ANKRD6 Ankyrin repeat domain-containing protein 6 in Homo sapiens [Q9Y2G4]

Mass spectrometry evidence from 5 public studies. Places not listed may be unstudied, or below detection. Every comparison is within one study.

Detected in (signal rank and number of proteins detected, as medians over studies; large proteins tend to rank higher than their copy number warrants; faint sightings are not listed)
  testis | no. 700 of 2000 (1 study)
  PC-3 and PC-3M cells | no. 1000 of 2600 (1 study)
  RKO cells | no. 3300 of 7300 (1 study)

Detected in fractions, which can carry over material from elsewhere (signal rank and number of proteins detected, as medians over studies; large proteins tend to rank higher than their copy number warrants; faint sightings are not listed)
  T47D cells, mitochondria | no. 480 of 2100 (1 study)
  MCF-12F cells, mitochondria | no. 530 of 2100 (1 study)

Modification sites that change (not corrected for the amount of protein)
  S328 phosphorylation (Q9Y2G4): human pluripotent stem cells differentiating into cerebral organoids; 8 days vs 0 min of differentiation: 2.4x higher (n=4)